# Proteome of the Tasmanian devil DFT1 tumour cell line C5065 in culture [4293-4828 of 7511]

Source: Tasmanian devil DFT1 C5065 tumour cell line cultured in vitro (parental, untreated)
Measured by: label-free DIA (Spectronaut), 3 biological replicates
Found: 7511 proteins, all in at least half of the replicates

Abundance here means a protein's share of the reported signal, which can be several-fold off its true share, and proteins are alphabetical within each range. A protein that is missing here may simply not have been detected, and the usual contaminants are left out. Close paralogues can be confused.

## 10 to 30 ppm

| Gene name | Name |
| --- | --- |
| A0A7N4NGG1 | Ig-like domain-containing protein |
| A0A7N4NJN8 | Death domain-containing protein |
| A0A7N4NLD8 | Mitochondrial ribosomal protein L21 |
| A0A7N4NQU5 | Grh/CP2 DB domain-containing protein |
| A0A7N4NUE2 | LYR motif-containing protein 9 |
| A0A7N4P1N5 | Small integral membrane protein 12 |
| A0A7N4P5L0 | Clathrin/coatomer adaptor adaptin-like N-terminal domain-containing protein |
| A0A7N4P8I4 | Glutamine amidotransferase type-2 domain-containing protein |
| A0A7N4PSL0 | Uncharacterized protein |
| A0A7N4PW58 | Enoyl-CoA hydratase 1 |
| A0A7N4UXM6 | Lipid droplet-associated hydrolase |
| A0A7N4UZS7 | Prune homolog 2 with BCH domain |
| ACCS | 1-aminocyclopropane-1-carboxylate synthase homolog (inactive) |
| ACTN2 | Actinin alpha 2 |
| AJUBA | Ajuba LIM protein |
| AKT2 | non-specific serine/threonine protein kinase |
| AKTIP | AKT interacting protein |
| ANAPC1 | Anaphase promoting complex subunit 1 |
| ANAPC15 | Anaphase promoting complex subunit 15 |
| ANGEL2 | Angel homolog 2 |
| ANKRD13A | Ankyrin repeat domain 13A |
| ANKRD60 | Putative WW-binding domain-containing protein |
| ANKS1A | Ankyrin repeat and sterile alpha motif domain containing 1A |
| ANTKMT | Adenine nucleotide translocase lysine methyltransferase |
| AP3M2 | AP-3 complex subunit mu-2 |
| APH1A | Gamma-secretase subunit APH-1 |
| ARHGAP12 | Rho GTPase activating protein 12 |
| ARHGEF9 | Rho guanine nucleotide exchange factor 9 |
| ARID5B | AT-rich interactive domain-containing protein 5B |
| ARL5B | ADP ribosylation factor like GTPase 5B |
| ARMC6 | Armadillo repeat containing 6 |
| ARMH3 | Armadillo like helical domain containing 3 |
| ASMTL | Acetylserotonin O-methyltransferase like |
| ATG16L1 | Autophagy related 16 like 1 |
| ATM | Serine-protein kinase ATM |
| ATP11A | ATPase phospholipid transporting 11A |
| ATP6 | ATP synthase subunit a |
| BAD | BCL2 associated agonist of cell death |
| BAG3 | BAG cochaperone 3 |
| BBS1 | Bardet-Biedl syndrome 1 |
| BCAS3 | BCAS3 microtubule associated cell migration factor |
| BECN1 | Beclin-1 |
| BICD2 | BICD cargo adaptor 2 |
| BIN3 | Bridging integrator 3 |
| BLOC1S1 | Biogenesis of lysosome-related organelles complex 1 subunit 1 |
| BLVRB | Biliverdin reductase B |
| BNIP2 | BCL2 interacting protein 2 |
| BRAP | BRCA1 associated protein |
| BRD8 | Bromodomain containing 8 |
| C15orf61 | Chromosome 15 open reading frame 61 |
| C1H18orf32 | CR032 protein |
| C2CD5 | C2 calcium dependent domain containing 5 |
| C3H1orf174 | Uncharacterized protein |
| CACNA2D2 | Calcium voltage-gated channel auxiliary subunit alpha2delta 2 |
| CAMK1 | Calcium/calmodulin dependent protein kinase I |
| CAMSAP1 | Calmodulin regulated spectrin associated protein 1 |
| CAND2 | Cullin associated and neddylation dissociated 2 (putative) |
| CBLB | E3 ubiquitin-protein ligase CBL |
| CBX8 | Chromobox 8 |
| CC2D1A | Coiled-coil and C2 domain containing 1A |
| CCDC134 | Coiled-coil domain containing 134 |
| CCDC43 | Coiled-coil domain-containing protein 43 |
| CCPG1 | Cell cycle progression 1 |
| CD200 | CD200 molecule |
| CDC16 | Cell division cycle 16 |
| CDCA8 | Cell division cycle associated 8 |
| CDH2 | Cadherin 2 |
| CDR2L | Cerebellar degeneration related protein 2 like |
| CENPK | Centromere protein K |
| CENPM | Centromere protein M |
| CFAP298 | Cilia and flagella associated protein 298 |
| CGRRF1 | RING-type domain-containing protein |
| CHD8 | Chromodomain-helicase-DNA-binding protein 8 |
| CHMP1A | Charged multivesicular body protein 1A |
| CHMP4A | Charged multivesicular body protein 4A |
| CHPF | Hexosyltransferase |
| CIAO2B | Cytosolic iron-sulfur assembly component 2B |
| CIAO3 | Cytosolic iron-sulfur assembly component 3 |
| CLCN3 | Chloride channel protein |
| CLIC2 | Chloride intracellular channel protein |
| CNOT11 | CCR4-NOT transcription complex subunit 11 |
| CNOT6L | poly(A)-specific ribonuclease |
| COG2 | Conserved oligomeric Golgi complex subunit 2 |
| COG8 | Conserved oligomeric Golgi complex subunit 8 |
| COMMD8 | COMM domain-containing protein |
| COQ5 | 2-methoxy-6-polyprenyl-1,4-benzoquinol methylase, mitochondrial |
| CORO1A | Coronin |
| CPEB2 | Cytoplasmic polyadenylation element binding protein 2 |
| CRBN | Protein cereblon |
| CRYM | Ketimine reductase mu-crystallin |
| CSKMT | Citrate synthase lysine methyltransferase |
| CTDP1 | protein-serine/threonine phosphatase |
| CTU1 | Cytoplasmic tRNA 2-thiolation protein 1 |
| CYP51A1 | Cytochrome P450 family 51 subfamily A member 1 |
| CYTH2 | Cytohesin 2 |
| CYTH3 | Cytohesin 3 |
| DAP | Death associated protein |
| DCTD | CMP/dCMP-type deaminase domain-containing protein |
| DCUN1D2 | DCN1-like protein |
| DDX52 | ATP-dependent RNA helicase |
| DEDD | Death effector domain containing |
| DENND5A | DENN domain containing 5A |
| DHX57 | DExH-box helicase 57 |
| DIAPH3 | Diaphanous related formin 3 |
| DIDO1 | Death inducer-obliterator 1 |
| DIPK2A | Divergent protein kinase domain 2A |
| DLG5 | Discs large MAGUK scaffold protein 5 |
| DLGAP4 | DLG associated protein 4 |
| DMAP1 | DNA methyltransferase 1 associated protein 1 |
| DNAJB4 | DnaJ heat shock protein family (Hsp40) member B4 |
| DNAJC21 | DnaJ heat shock protein family (Hsp40) member C21 |
| DNASE1L1 | Deoxyribonuclease |
| DNMT3B | DNA (cytosine-5-)-methyltransferase |
| DNPH1 | 2'-deoxynucleoside 5'-phosphate N-hydrolase 1 |
| DPH1 | 2-(3-amino-3-carboxypropyl)histidine synthase subunit 1 |
| DPP8 | Dipeptidyl peptidase 8 |
| DPY19L1 | Dpy-19 like C-mannosyltransferase 1 |
| DPY19L3 | Dpy-19 like C-mannosyltransferase 3 |
| DPY19L4 | Dpy-19 like 4 |
| DPYD | Dihydropyrimidine dehydrogenase |
| DUS3L | tRNA-dihydrouridine(47) synthase |
| DUSP12 | protein-tyrosine-phosphatase |
| DUSP23 | Dual specificity phosphatase 23 |
| DYM | Dymeclin |
| EDRF1 | Erythroid differentiation regulatory factor 1 |
| EED | Embryonic ectoderm development |
| EEF1AKMT2 | EEF1A lysine methyltransferase 2 |
| EEF2KMT | FAM86 N-terminal domain-containing protein |
| EHMT2 | Euchromatic histone lysine methyltransferase 2 |
| ELP5 | Elongator complex protein 5 |
| EML3 | EMAP like 3 |
| EMSY | Uncharacterized protein |
| ENTPD2 | Ectonucleoside triphosphate diphosphohydrolase 2 |
| ERCC6L | ERCC excision repair 6 like, spindle assembly checkpoint helicase |
| ERI1 | Exoribonuclease 1 |
| ERICH1 | Glutamate rich 1 |
| F5 | Coagulation factor V |
| FAAP100 | FA core complex associated protein 100 |
| FADS3 | Fatty acid desaturase 3 |
| FAHD1 | Fumarylacetoacetate hydrolase domain containing 1 |
| FAM107B | Family with sequence similarity 107 member B |
| FAM172A | Family with sequence similarity 172 member A |
| FAM234A | Family with sequence similarity 234 member A |
| FAM91A1 | Family with sequence similarity 91 member A1 |
| FAS | Tumor necrosis factor receptor superfamily member 6 |
| FBXO28 | F-box protein 28 |
| FBXO42 | F-box protein 42 |
| FLCN | Folliculin |
| FLVCR1 | FLVCR heme transporter 1 |
| FNDC3B | Fibronectin type III domain containing 3B |
| FOS | Fos proto-oncogene, AP-1 transcription factor subunit |
| G3VH36 | Plus3 domain-containing protein |
| G3WXX8 | mRNA-decapping enzyme C-terminal domain-containing protein |
| GABARAPL2 | GABA type A receptor associated protein like 2 |
| GABPB2 | GA binding protein transcription factor subunit beta 2 |
| GALNT12 | Polypeptide N-acetylgalactosaminyltransferase |
| GBE1 | Glycosyl hydrolase family 13 catalytic domain-containing protein |
| GCAT | Glycine C-acetyltransferase |
| GCC2 | GRIP and coiled-coil domain containing 2 |
| GCH1 | GTP cyclohydrolase 1 |
| GEMIN5 | Gem nuclear organelle associated protein 5 |
| GFM2 | Ribosome-releasing factor 2, mitochondrial |
| GFRA2 | GDNF family receptor alpha-2 |
| GK5 | Putative glycerol kinase 5 |
| GLYCTK | Glycerate kinase |
| GMDS | GDP-mannose 4,6-dehydratase |
| GMEB1 | Glucocorticoid modulatory element binding protein 1 |
| GMEB2 | Glucocorticoid modulatory element binding protein 2 |
| GPATCH8 | G-patch domain containing 8 |
| GPNMB | Glycoprotein nmb |
| GPR107 | G protein-coupled receptor 107 |
| GPR137B | G protein-coupled receptor 137B |
| GRB10 | Growth factor receptor bound protein 10 |
| GSDME | Gasdermin E |
| GTF2A2 | Transcription initiation factor IIA gamma chain |
| GTF2H1 | General transcription factor IIH subunit 1 |
| GTF3C2 | General transcription factor IIIC subunit 2 |
| GTPBP6 | GTP binding protein 6 (putative) |
| HABP4 | Hyaluronan binding protein 4 |
| HAUS2 | HAUS augmin like complex subunit 2 |
| HDAC4 | Histone deacetylase |
| HDDC2 | 5'-deoxynucleotidase HDDC2 |
| HELQ | Helicase, POLQ like |
| HINT3 | Histidine triad nucleotide binding protein 3 |
| HMG20A | High mobility group 20A |
| HPS6 | HPS6 biogenesis of lysosomal organelles complex 2 subunit 3 |
| HSF1 | Heat shock transcription factor 1 |
| HYCC1 | Family with sequence similarity 126 member A |
| IAH1 | Isoamyl acetate-hydrolyzing esterase 1 homolog |
| IGF1R | Tyrosine-protein kinase receptor |
| IGSF11 | Immunoglobulin superfamily member 11 |
| IGSF3 | Immunoglobulin superfamily member 3 |
| INSC | INSC spindle orientation adaptor protein |
| INTS10 | Integrator complex subunit 10 |
| INTS2 | Integrator complex subunit 2 |
| INTS7 | Integrator complex subunit 7 |
| ISOC1 | Isochorismatase-like domain-containing protein |
| ITGA1 | Integrin subunit alpha 1 |
| ITIH5 | Inter-alpha-trypsin inhibitor heavy chain 5 |
| JMJD1C | Jumonji domain containing 1C |
| JUND | JunD proto-oncogene, AP-1 transcription factor subunit |
| KCTD18 | Potassium channel tetramerization domain containing 18 |
| KDM4B | [histone H3]-trimethyl-L-lysine(9) demethylase |
| KDM5C | [histone H3]-trimethyl-L-lysine(4) demethylase |
| KHK | Ketohexokinase |
| KIAA0319L | KIAA0319 like |
| KIF20A | Kinesin-like protein |
| KIF2C | Kinesin-like protein |
| KIF3B | Kinesin-like protein |
| KLHL42 | Kelch like family member 42 |
| KPNA5 | Importin subunit alpha |
| KXD1 | KxDL motif-containing protein 1 |
| L3MBTL3 | L3MBTL histone methyl-lysine binding protein 3 |
| LAMA2 | Laminin subunit alpha 2 |
| LCLAT1 | Phospholipid/glycerol acyltransferase domain-containing protein |
| LDLRAP1 | Low density lipoprotein receptor adaptor protein 1 |
| LEO1 | RNA polymerase-associated protein LEO1 |
| LGALS3 | Galectin |
| LIPT2 | Putative lipoyltransferase 2, mitochondrial |
| LMBRD1 | LMBR1 domain containing 1 |
| LMTK2 | Protein kinase domain-containing protein |
| LOC100914087 | Cadherin domain-containing protein |
| LOC100917936 | Selenoprotein N |
| LOC100918281 | Cytochrome P450 family 27 subfamily A member 1 |
| LOC100921232 | Dpy-19 like 2 |
| LOC100923253 | GB1/RHD3-type G domain-containing protein |
| LOC100925261 | Transferrin-like domain-containing protein |
| LOC100926719 | Leucine-rich repeat-containing protein 14 |
| LOC100929391 | BTB domain-containing protein |
| LOC100932550 | ATP binding cassette subfamily B member 1 |
| LOC100932624 | Zinc finger with KRAB and SCAN domains 8 |
| LOC100934304 | Ligand of numb-protein X 2 |
| LOC100935086 | MAGE domain-containing protein |
| LOC111719270 | Cytochrome c oxidase subunit |
| LOC116420772 | Transcription initiation factor IIF subunit alpha |
| LOC116423214 | Heat shock 70 kDa protein 1-like |
| LRBA | LPS responsive beige-like anchor protein |
| LRRC57 | Leucine rich repeat containing 57 |
| LRRC8A | Leucine rich repeat containing 8 VRAC subunit A |
| LRWD1 | Leucine-rich repeat and WD repeat-containing protein 1 |
| LSM7 | LSM7 homolog, U6 small nuclear RNA and mRNA degradation associated |
| LTN1 | E3 ubiquitin-protein ligase listerin |
| LUC7L3 | LUC7 like 3 pre-mRNA splicing factor |
| LUZP1 | Leucine zipper protein 1 |
| MANEA | Mannosidase endo-alpha |
| MAP2K2 | Mitogen-activated protein kinase kinase 2 |
| MAP3K15 | mitogen-activated protein kinase kinase kinase |
| MARS2 | Methionine--tRNA ligase, mitochondrial |
| MAT1A | S-adenosylmethionine synthase |
| MBP | Myelin basic protein |
| MCEE | VOC domain-containing protein |
| MCL1 | MCL1 apoptosis regulator, BCL2 family member |
| MCU | Calcium uniporter protein |
| MCUR1 | Mitochondrial calcium uniporter regulator 1 |
| MED12 | Mediator complex subunit 12 |
| MED15 | Mediator of RNA polymerase II transcription subunit 15 |
| MED20 | Mediator of RNA polymerase II transcription subunit 20 |
| MED24 | Mediator of RNA polymerase II transcription subunit 24 |
| MED25 | Mediator of RNA polymerase II transcription subunit 25 |
| METTL17 | Methyltransferase like 17 |
| METTL26 | Methyltransferase like 26 |
| MFAP1 | Micro-fibrillar-associated protein 1 C-terminal domain-containing protein |
| MID1 | RING-type E3 ubiquitin transferase |
| MINDY1 | Ubiquitin carboxyl-terminal hydrolase |
| MIOS | GATOR complex protein MIO zinc-ribbon like domain-containing protein |
| MOB3A | MOB kinase activator 3A |
| MORF4L1 | MRG domain-containing protein |
| MOXD1 | Monooxygenase DBH like 1 |
| MPND | MPN domain containing |
| MPV17 | Mitochondrial inner membrane protein MPV17 |
| MRM1 | rRNA methyltransferase 1, mitochondrial |
| MRPL1 | Mitochondrial ribosomal protein L1 |
| MRPL13 | Mitochondrial ribosomal protein L13 |
| MRPL16 | Large ribosomal subunit protein uL16m |
| MRPL18 | Mitochondrial ribosomal protein L18 |
| MRPL24 | Large ribosomal subunit protein uL24m |
| MRPL40 | Large ribosomal subunit protein mL40 |
| MRPL54 | Large ribosomal subunit protein mL54 |
| MRPL55 | Mitochondrial ribosomal protein L55 |
| MRPL58 | Mitochondrial ribosomal protein L58 |
| MRPS18A | Mitochondrial ribosomal protein S18A |
| MRPS18C | Mitochondrial ribosomal protein S18C |
| MRS2 | Magnesium transporter |
| MTARC1 | Mitochondrial amidoxime reducing component 1 |
| MTFMT | Methionyl-tRNA formyltransferase, mitochondrial |
| MTMR4 | protein-tyrosine-phosphatase |
| MTO1 | Protein MTO1 homolog, mitochondrial |
| MUL1 | RING-type E3 ubiquitin transferase |
| MVB12B | Multivesicular body subunit 12B |
| MYH3 | Myosin heavy chain 3 |
| MYL9 | Myosin light chain 9 |
| MYO1D | Myosin ID |
| NAA38 | N-alpha-acetyltransferase 38, NatC auxiliary subunit |
| NACC2 | NACC family member 2 |
| NAPRT | Nicotinate phosphoribosyltransferase |
| NCAPD3 | Condensin-2 complex subunit D3 |
| NCBP3 | Nuclear cap-binding protein subunit 3 |
| NDUFA1 | NADH dehydrogenase [ubiquinone] 1 alpha subcomplex subunit 1 |
| NDUFA6 | NADH dehydrogenase [ubiquinone] 1 alpha subcomplex subunit 6 |
| NDUFB5 | NADH dehydrogenase [ubiquinone] 1 beta subcomplex subunit 5, mitochondrial |
| NEFM | Neurofilament medium chain |
| NF2 | NF2, moesin-ezrin-radixin like (MERLIN) tumor suppressor |
| NIPSNAP3A | NIPSNAP domain-containing protein |
| NOP53 | Ribosome biogenesis protein NOP53 |
| NOS1 | Nitric oxide synthase 1 |
| NR4A2 | Nuclear receptor subfamily 4 group A member 2 |
| NR4A3 | Nuclear receptor subfamily 4 group A member 3 |
| NRBP1 | Nuclear receptor binding protein 1 |
| NRCAM | Neuronal cell adhesion molecule |
| NSMCE1 | Non-structural maintenance of chromosomes element 1 homolog |
| NT5C3B | 5'-nucleotidase |
| NT5DC2 | 5'-nucleotidase domain containing 2 |
| NUBP2 | Cytosolic Fe-S cluster assembly factor NUBP2 |
| NUDT2 | Bis(5'-nucleosyl)-tetraphosphatase [asymmetrical] |
| NUDT4 | diphosphoinositol-polyphosphate diphosphatase |
| NUSAP1 | Nucleolar and spindle associated protein 1 |
| ODR4 | Protein odr-4 homolog |
| OGFOD2 | 2-oxoglutarate and iron dependent oxygenase domain containing 2 |
| OLFML2A | Olfactomedin like 2A |
| OLFML2B | Olfactomedin like 2B |
| ORC4 | Origin recognition complex subunit 4 |
| ORMDL3 | ORMDL sphingolipid biosynthesis regulator 3 |
| OSTM1 | Osteoclastogenesis associated transmembrane protein 1 |
| OTUD6B | ubiquitinyl hydrolase 1 |
| OXSM | 3-oxoacyl-[acyl-carrier-protein] synthase, mitochondrial |
| PAF1 | RNA polymerase II-associated factor 1 homolog |
| PAFAH1B3 | Platelet activating factor acetylhydrolase 1b catalytic subunit 3 |
| PALS1 | Protein PALS1 |
| PAN2 | PAN2-PAN3 deadenylation complex catalytic subunit PAN2 |
| PANK3 | Pantothenate kinase 3 |
| PAPOLG | polynucleotide adenylyltransferase |
| PARP2 | Poly [ADP-ribose] polymerase |
| PBK | PDZ binding kinase |
| PCDH1 | Protocadherin 1 |
| PDCD2L | Programmed cell death protein 2 C-terminal domain-containing protein |
| PDCL | Phosducin like |
| PDF | Peptide deformylase |
| PDLIM5 | PDZ and LIM domain 5 |
| PDSS2 | Decaprenyl diphosphate synthase subunit 2 |
| PDZRN3 | PDZ domain containing ring finger 3 |
| PER2 | PAS domain-containing protein |
| PEX3 | Peroxisomal assembly protein PEX3 |
| PHF23 | PHD finger protein 23 |
| PHLDB2 | Pleckstrin homology like domain family B member 2 |
| PI4K2B | Phosphatidylinositol 4-kinase type 2 |
| PIK3R3 | Phosphoinositide-3-kinase regulatory subunit 3 |
| PIP4K2C | Phosphatidylinositol-5-phosphate 4-kinase type 2 gamma |
| PLEKHB1 | Pleckstrin homology domain containing B1 |
| PLXNA1 | Plexin A1 |
| PLXNA2 | Plexin A2 |
| PLXND1 | Plexin D1 |
| PMVK | Phosphomevalonate kinase |
| PNKD | PNKD metallo-beta-lactamase domain containing |
| POFUT1 | GDP-fucose protein O-fucosyltransferase 1 |
| POGZ | Pogo transposable element derived with ZNF domain |
| POLD2 | DNA polymerase delta subunit 2 |
| POU2F1 | POU domain protein |
| POU3F1 | POU domain protein |
| PPCDC | Phosphopantothenoylcysteine decarboxylase |
| PPHLN1 | Periphilin 1 |
| PPIL4 | Peptidyl-prolyl cis-trans isomerase |
| PPM1L | Protein phosphatase, Mg2+/Mn2+ dependent 1L |
| PPP1R21 | Protein phosphatase 1 regulatory subunit 21 |
| PPP2R2D | Serine/threonine-protein phosphatase 2A 55 kDa regulatory subunit B |
| PPP2R5B | Serine/threonine-protein phosphatase 2A 56 kDa regulatory subunit |
| PRC1 | Protein regulator of cytokinesis 1 |
| PREX1 | Phosphatidylinositol-3,4,5-trisphosphate dependent Rac exchange factor 1 |
| PRIM2 | DNA primase large subunit |
| PRKCB | Protein kinase C |
| PRKX | Protein kinase X-linked |
| PRNP | Major prion protein |
| PRPF18 | Pre-mRNA-splicing factor 18 |
| PRSS23 | Serine protease 23 |
| PSMG3 | Proteasome assembly chaperone 3 |
| PTCD1 | Pentatricopeptide repeat domain 1 |
| PTEN | Phosphatidylinositol 3,4,5-trisphosphate 3-phosphatase and dual-specificity protein phosphatase PTEN |
| PTER | Phosphotriesterase-related protein |
| PTPN13 | Uncharacterized protein |
| PTPN21 | Tyrosine-protein phosphatase non-receptor type |
| PTPRO | protein-tyrosine-phosphatase |
| PTRHD1 | aminoacyl-tRNA hydrolase |
| PXK | PX domain containing serine/threonine kinase like |
| QPCTL | glutaminyl-peptide cyclotransferase |
| QRSL1 | Glutamyl-tRNA(Gln) amidotransferase subunit A, mitochondrial |
| RAB24 | RAB24, member RAS oncogene family |
| RAB29 | Ras-related protein Rab |
| RABL6 | RAB, member RAS oncogene family like 6 |
| RAD9A | Cell cycle checkpoint control protein |
| RAF1 | non-specific serine/threonine protein kinase |
| RASA3 | RAS p21 protein activator 3 |
| RASSF3 | Ras association domain family member 3 |
| RB1 | RB transcriptional corepressor 1 |
| RBM15B | RNA binding motif protein 15B |
| RBM33 | RNA binding motif protein 33 |
| RBM6 | RNA binding motif protein 6 |
| RBPJ | Recombination signal binding protein for immunoglobulin kappa J region |
| RBSN | Rabenosyn, RAB effector |
| RELCH | RAB11 binding and LisH domain, coiled-coil and HEAT repeat containing |
| REPS1 | RALBP1 associated Eps domain containing 1 |
| RIOK1 | Serine/threonine-protein kinase RIO1 |
| RIPOR1 | RHO family interacting cell polarization regulator 1 |
| RMND5A | RING-type E3 ubiquitin transferase |
| RNF121 | RING-type domain-containing protein |
| RNF123 | RING-type E3 ubiquitin transferase |
| RNF20 | E3 ubiquitin protein ligase |
| RNF40 | E3 ubiquitin protein ligase |
| RPE | Ribulose-phosphate 3-epimerase |
| RPS6KA3 | Ribosomal protein S6 kinase |
| RRM2B | Ribonucleotide reductase regulatory TP53 inducible subunit M2B |
| RRP8 | Ribosomal RNA-processing protein 8 |
| RSRC1 | Arginine and serine rich coiled-coil 1 |
| RSRC2 | Arginine and serine rich coiled-coil 2 |
| RUSF1 | RUS family member 1 |
| SAHAI-01 | Ig-like domain-containing protein |
| SARAF | Store-operated calcium entry-associated regulatory factor |
| SATB2 | DNA-binding protein SATB |
| SDF2 | Stromal cell derived factor 2 |
| SELENOK | Selenoprotein K |
| SELENOW | Selenoprotein W |
| SETD7 | SET domain containing 7, histone lysine methyltransferase |
| SFMBT2 | Scm like with four mbt domains 2 |
| SFSWAP | Splicing factor SWAP |
| SHARPIN | SHANK associated RH domain interactor |
| SHQ1 | Protein SHQ1 homolog |
| SIN3A | SIN3 transcription regulator family member A |
| SIRT6 | Sirtuin 6 |
| SKIC3 | Tetratricopeptide repeat domain 37 |
| SLC15A4 | Solute carrier family 15 member 4 |
| SLC17A5 | Solute carrier family 17 member 5 |
| SLC2A3 | Major facilitator superfamily (MFS) profile domain-containing protein |
| SLC38A2 | Solute carrier family 38 member 2 |
| SLC39A7 | Solute carrier family 39 member 7 |
| SLC7A1 | Solute carrier family 7 member 1 |
| SLC9A1 | Sodium/hydrogen exchanger |
| SLC9A7 | Sodium/hydrogen exchanger |
| SLMAP | Sarcolemma associated protein |
| SMAD3 | Mothers against decapentaplegic homolog |
| SMAP1 | Small ArfGAP 1 |
| SMG1 | non-specific serine/threonine protein kinase |
| SMG9 | Nonsense-mediated mRNA decay factor SMG9 |
| SNAP29 | t-SNARE coiled-coil homology domain-containing protein |
| SNAP47 | Synaptosomal-associated protein 47 |
| SNIP1 | FHA domain-containing protein |
| SNX7 | Sorting nexin 7 |
| SOX8 | SRY-box transcription factor 8 |
| SPAST | Spastin |
| SPPL2A | Signal peptide peptidase like 2A |
| SRPK1 | SRSF protein kinase 1 |
| SRPK3 | SRSF protein kinase 3 |
| STAG3 | Cohesin subunit SA |
| STAT6 | Signal transducer and activator of transcription |
| STK26 | Serine/threonine kinase 26 |
| STON1 | Stonin-1 |
| STXBP2 | Syntaxin binding protein 2 |
| STXBP5 | Syntaxin binding protein 5 |
| SURF6 | Surfeit 6 |
| SUV39H2 | Histone-lysine N-methyltransferase |
| SVIL | HP domain-containing protein |
| SYNJ1 | phosphoinositide 5-phosphatase |
| SZRD1 | SUZ domain-containing protein 1 |
| TANC2 | Tetratricopeptide repeat, ankyrin repeat and coiled-coil containing 2 |
| TATDN1 | TatD DNase domain containing 1 |
| TBC1D24 | TBC1 domain family member 24 |
| TCP11L1 | T-complex 11 like 1 |
| TERF2 | Telomeric repeat binding factor 2 |
| TGFBR2 | TGF-beta receptor type-2 |
| TGOLN2 | Trans-golgi network protein 2 |
| TLE3 | TLE family member 3, transcriptional corepressor |
| TMA16 | Translation machinery-associated protein 16 |
| TMEM128 | Transmembrane protein 128 |
| TMEM135 | Transmembrane protein 135 |
| TMEM167B | Protein kish |
| TMEM181 | Transmembrane protein 181 |
| TMEM223 | Transmembrane protein 223 |
| TMEM245 | Transmembrane protein 245 |
| TMTC4 | dolichyl-phosphate-mannose--protein mannosyltransferase |
| TOMM34 | Translocase of outer mitochondrial membrane 34 |
| TOX4 | TOX high mobility group box family member 4 |
| TP53I11 | Tumor protein p53-inducible protein 11 |
| TPCN1 | Two pore segment channel 1 |
| TPMT | Thiopurine S-methyltransferase |
| TRAF3IP1 | TRAF3 interacting protein 1 |
| TRAPPC11 | Trafficking protein particle complex subunit 11 |
| TRAPPC13 | Trafficking protein particle complex subunit 13 |
| TRIO | Uncharacterized protein |
| TRIP10 | Thyroid hormone receptor interactor 10 |
| TRMT61A | tRNA (adenine(58)-N(1))-methyltransferase catalytic subunit TRMT61A |
| TSKU | Tsukushi, small leucine rich proteoglycan |
| TSPAN32 | Tetraspanin 32 |
| TULP3 | Tubby-like protein |
| TUSC2 | Tumor suppressor 2, mitochondrial calcium regulator |
| TUT1 | polynucleotide adenylyltransferase |
| TXLNA | Taxilin alpha |
| UACA | Uveal autoantigen with coiled-coil domains and ankyrin repeats |
| UBAC2 | UBA domain containing 2 |
| UBASH3B | Ubiquitin associated and SH3 domain containing B |
| UBE2G1 | Ubiquitin conjugating enzyme E2 G1 |
| UBE2H | Ubiquitin conjugating enzyme E2 H |
| UCK2 | Uridine-cytidine kinase |
| UEVLD | UEV domain-containing protein |
| UGGT2 | UDP-glucose glycoprotein glucosyltransferase 2 |
| UHRF2 | E3 ubiquitin-protein ligase UHRF |
| URB2 | URB2 ribosome biogenesis homolog |
| URI1 | URI1 prefoldin like chaperone |
| VAMP7 | Vesicle associated membrane protein 7 |
| VEZT | Vezatin |
| VMP1 | Vacuole membrane protein 1 |
| VPS26C | VPS26 endosomal protein sorting factor C |
| VPS39 | VPS39 subunit of HOPS complex |
| VWA8 | von Willebrand factor A domain containing 8 |
| WASF1 | Wiskott-Aldrich syndrome protein family member |
| WDFY3 | WD repeat and FYVE domain containing 3 |
| WDR33 | Uncharacterized protein |
| WDR55 | WD repeat-containing protein 55 |
| WDR76 | WD repeat-containing protein 76 |
| WIPF3 | WH2 domain-containing protein |
| WNK2 | non-specific serine/threonine protein kinase |
| WRAP53 | WD repeat containing antisense to TP53 |
| WWP1 | E3 ubiquitin-protein ligase |
| XPO4 | Exportin 4 |
| XPR1 | Solute carrier family 53 member 1 |
| YAF2 | RanBP2-type domain-containing protein |
| YEATS2 | YEATS domain containing 2 |
| YES1 | Tyrosine-protein kinase |
| YTHDC2 | RNA helicase |
| ZBTB7A | Zinc finger and BTB domain containing 7A |
| ZC2HC1A | Zinc finger C2HC-type containing 1A |
| ZC3H4 | Zinc finger CCCH-type containing 4 |
| ZC3H7A | C3H1-type domain-containing protein |
| ZFAND2B | Zinc finger AN1-type containing 2B |
| ZMYND11 | Zinc finger MYND-type containing 11 |
| ZNF277 | Zinc finger protein 277 |
| ZNF316 | Zinc finger protein 316 |
| ZNF462 | Zinc finger protein 462 |
| ZNF740 | Zinc finger protein 740 |
| ZNHIT2 | Zinc finger HIT-type containing 2 |